Canis lupus Pyr_redox_2 domain-containing protein (SQOR) [E2QTQ8]

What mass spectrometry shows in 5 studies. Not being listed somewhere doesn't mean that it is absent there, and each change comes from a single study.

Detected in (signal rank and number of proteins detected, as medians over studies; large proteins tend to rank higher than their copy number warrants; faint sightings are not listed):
* endothelial colony-forming cells  #780 of 7200 (1 study)
* SI-6 cells (Canis lupus familiaris with Influenza A virus)  #430 of 1300 (1 study)
* MDCK cells (Canis lupus familiaris with Influenza A virus)  #500 of 1300 (1 study)
* mammary tumor  #690 of 2000 (1 study)

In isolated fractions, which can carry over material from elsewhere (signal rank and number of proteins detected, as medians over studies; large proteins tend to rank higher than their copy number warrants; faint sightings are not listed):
* distal colon, mucus  #60 of 3600 (1 study)
* cecum, mucus  #53 of 2700 (1 study)
* proximal colon, mucus  #65 of 3200 (1 study)
* ileum, mucus  #110 of 3100 (1 study)
* duodenum, mucus  #150 of 3300 (1 study)
* jejunum, mucus  #170 of 3500 (1 study)

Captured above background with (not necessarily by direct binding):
* claudin 10b pull-down vs GFP alone [anti-GFP pull-downs from MDCK-C7 cells expressing tagged human claudins or GFP]: 4.9× (n=4)
* claudin 12 pull-down vs GFP alone [anti-GFP pull-downs from MDCK-C7 cells expressing tagged human claudins or GFP]: 2.6× (n=4)
* claudin 5 pull-down vs GFP alone [anti-GFP pull-downs from MDCK-C7 cells expressing tagged human claudins or GFP]: 2.1× (n=4)